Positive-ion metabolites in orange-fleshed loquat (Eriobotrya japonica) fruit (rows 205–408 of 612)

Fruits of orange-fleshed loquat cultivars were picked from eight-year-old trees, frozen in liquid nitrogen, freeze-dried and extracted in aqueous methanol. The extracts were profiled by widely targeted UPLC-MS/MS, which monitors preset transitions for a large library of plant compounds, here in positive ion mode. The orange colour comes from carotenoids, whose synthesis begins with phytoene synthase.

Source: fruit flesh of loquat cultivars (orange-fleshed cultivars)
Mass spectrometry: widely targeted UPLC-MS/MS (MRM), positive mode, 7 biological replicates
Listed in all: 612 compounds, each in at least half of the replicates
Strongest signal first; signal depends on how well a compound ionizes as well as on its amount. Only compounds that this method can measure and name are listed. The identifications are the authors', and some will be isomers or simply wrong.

Isovanillic acid
Marein (tentative)
Tyrosine (tentative)
S-Allylcysteine
GMP
Cycloartenol
Isoscopoletin-beta-D-glucoside (tentative)
N-Acetylgalactosamine
Cytosine
2α,3α-Epoxy-5,7,3',4'-tetrahydroxyflavan-(4b→8)-epicatechin
Avicennol (tentative)
5-Aminolevulinic acid (tentative)
3-Hydroxybenzaldehyde
Neochlorogenic acid (tentative)
3,5-Dihydroxy-4-methylbibenzyl
Hydroxymenisdaurin D (tentative)
N-(beta-D-Glucosyl)nicotinate (tentative)
3-Quinolinecarboxylic acid
N,N-Dimethyl-5-methoxytryptamine
4-Hydroxyisoleucine
Piperonylic acid
Tyramine
3,7-Dihydroxychromen-4-one
6-Aminocaproic acid
Ribosyladenosine
Coumarin
LPE 18:3
Anabasine glucoside
O-Acetylserine
Sibiricose A2
5-Acetylsalicylic acid
Pyridine-4-formyl-O-beta-D-glucopyranoside (tentative)
Met-Thr-His
Phytosphingosine
Eugenyl formate
Myrtucommulone B
Creatinine
Apigenin 6-C-(2''-glucuronyl)xyloside
L-Dopa
Comolactone A
1-beta-D-Arabinofuranosyluracil
3-Prenyl-4,2',4'-trihydroxychalcone
2,4-Dihydroxy-6-methoxyacetophenone
LPC 18:0
1,4-Benzodioxin-6-propanol
Octadeca-11E,13E,15Z-trienoic acid
3-Methylhistidine (tentative)
Quercetin 3-O-galactoside (tentative)
Cyclohexylamine
Butyl isobutyl phthalate (tentative)
Glycylphenylalanine
8-Methoxy-6,7-methylenedioxycoumarin
3,4,2',4',6'-Pentahydroxychalcone
N-(gamma-Glutamyl)tyramine O-glucoside
Quercetin 5-glucoside (tentative)
6-C-Methylkaempferol 3-glucoside (tentative)
5-Methylfurfural
Isobavachalcone glucoside
Indole-3-acetamide
Isofraxidin 7-O-glucoside
Andrographidine A
Indole-3-acetonitrile
4-Acetamidobutyric acid
Fraxidin
Diosmetin 7-O-galactoside (tentative) or Diosmetin 7-O-glucoside (tentative)
Isoleucyl-aspartate
Homoplantaginin (tentative)
3-Hydroxy-beta-ionone 3-(6''-malonyl)glucoside
Mahaleboside
Procyanidin B2 (tentative)
Rhododendrol (tentative)
Caffeic aldehyde
Homoarginine
Guanine
Loliolide (tentative) or Epiloliolide (tentative)
Methyl 3,4,5-trimethoxybenzoate
2-Aminotetradecane-1,11,13-triol
Hyperoside (tentative)
Actinidialactone (tentative)
(1R,2R)-2-Hydroxy-1-methyl-2,3-dihydro-1H-indene-5-carboxylic acid
Carnitine
Astragalin (tentative)
Sinapaldehyde
N-Benzylidenemethylamine
His-Asn-Ile
1-Methoxyindole-3-carbaldehyde
Histidine
N-Acetylcadaverine
Betulalbuside A
Gallacetophenone
Cyclo(Pro-Glu)
Katsumadin (tentative) or Tricetiflavan (tentative)
Luteolin 4'-O-glucoside (tentative)
Pyridoxal
Lysine
Isovanillin
Kaempferol 3-O-arabinoside
Cinnamoylglycine
N-Methylphenylalanine
Kaempferol 4'-O-glucoside (tentative) or Luteolin 7-O-glucoside (tentative)
Glutamine
Homocitrulline
Scopoletin (tentative)
Abscisic acid glucosyl ester
2-Amino-3-methoxybenzoic acid
S-Methylglutathione
Glycerophosphocholine
Mansonone Q
Peucedanol
Caohuoside D
N-Acetylputrescine
His-Glu-Met
Malonyl byzantionoside A (tentative)
Cinchonain Ia (tentative)
Magnolin
Pro-Gln-Val
Cinchonain Ib (tentative)
2-Methoxy-4-methylphenol
Robinetin
5-O-beta-D-Glucopyranosyl-3-hydrobenzo(b)furan-2-one
Vicenin-2
Quercetin 7-O-rutinoside (tentative)
6-Hydroxynicotinic acid
Pantothenic acid (tentative)
Aspartyl-phenylalanine
Protocatechualdehyde
Comazaphilone E
Marmesin
Cysteinylglycine
Hesperetin 3'-O-glucoside (tentative)
Coniferaldehyde
Spermidine
Isocytosine
Methoxyindoleacetic acid
2-(Dimethylamino)guanosine (tentative)
N6-(2-Hydroxyethyl)adenosine (tentative)
14-Amino-15-hydroxy-11-methylpentadecanoic acid
Phthalic anhydride
Pyridoxine-5'-O-glucoside (tentative)
Fraxetin
2'-O-Methyladenosine
3-Oxo-alpha-ionol 3'-(6''-malonyl)glucoside
Matairesinol
Quercetin 3-O-(4''-O-glucosyl)rhamnoside (tentative)
Isofraxetin
Tricin 5-O-glucoside
Methyl hydroxycinnamate
N-Methylisoleucine
2,4-Dihydroxyquinoline
8-O-Methyl-7-hydroxyaloin
Peucedanol 7-O-glucoside
5'-Deoxyadenosine (tentative)
Alanylleucine
Erythro-Guaiacylglycerol-beta-coniferyl ether
4-Guanidinovaleric acid
Coleonolic acid (tentative) or Pomonic acid (tentative)
4,6-Dihydroxyquinoline
Tyrosine methyl ester
Phellodendroside
Caffeoylspermidine
Violanthin
Hypoxanthine
Lysine-butanoic acid
7-Hydroxy-4-methyl-8-nitrocoumarin
6,7-Di-O-methyl-N-deacetylisoipecosidic acid
Flavoyadorinin A
Putrescine
Biotin
Chrysin 7-O-glucuronide
Vitexin 2''-O-glucoside
Nicotine N-glucoside
Homomethionine
Tetradecyldiethanolamine
3-Hydroxy-4H-pyran-4-one
Balanophonin B
Deoxycytidine
Lumichrome
O-Feruloyl 4-hydroxycoumarin
Hesperetin 7-O-glucoside (tentative)
Rosmarinic acid
Glycyl-proline
Elaidolinolenic acid
6-Hydroxykaempferol 7-O-glucoside (tentative)
Valyl-proline
2,4,2',4'-Tetrahydroxy-3'-prenylchalcone
Santalin
Rosamultic acid (tentative)
Vanillylamine
4-Aminobenzoic acid
GABA
Glucan
Phenethylamine
3-(3'-Hydroxybutyl)-2,4,4-trimethylcyclohexa-2,5-dienone
4-Methoxycinnamaldehyde
Methyl protocatechuate
Homocysteine
N-(1-Deoxy-1-fructosyl)valine
Methionine methyl ester
Punicic acid
1-O-Caffeoylglycerol
Deoxysappanol
Valinol
1-Methylhistamine
3-Methylxanthine